**OsJ_21706, EF-hand domain-containing protein in Oryza sativa**

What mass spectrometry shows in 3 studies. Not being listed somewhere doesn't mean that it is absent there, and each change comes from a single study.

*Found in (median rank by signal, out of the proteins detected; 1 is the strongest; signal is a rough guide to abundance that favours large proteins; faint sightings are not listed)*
- cultured cells | #420 of 1900 (1 study)
- leaf | #2800 of 7700 (2 studies, 2100 to 3500)
- seed | #2800 of 6000 (1 study)